**Homo sapiens HLF – Hepatic leukemia factor [Q16534]**

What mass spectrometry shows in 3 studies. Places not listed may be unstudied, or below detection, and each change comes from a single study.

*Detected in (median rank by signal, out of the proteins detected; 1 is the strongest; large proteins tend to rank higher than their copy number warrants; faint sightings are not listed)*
* CD8+ T cell clones; #1500 of 2800 (1 study)
* HepG2 cells; #5100 of 8600 (2 studies, 3800 to 6400)

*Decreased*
* human HepG2 hepatoma cells | diclofenac plus interleukin-6 vs interleukin-6 alone | 1.8-fold (n=3)
* human HepG2 hepatoma cells | diclofenac vs DMSO vehicle | 1.6-fold (n=3)

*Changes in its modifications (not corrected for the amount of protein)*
* T58 phosphorylation (Q16534): human BT-474 cells | 10% serum (10 min) vs untreated | 5.9-fold higher (n=4)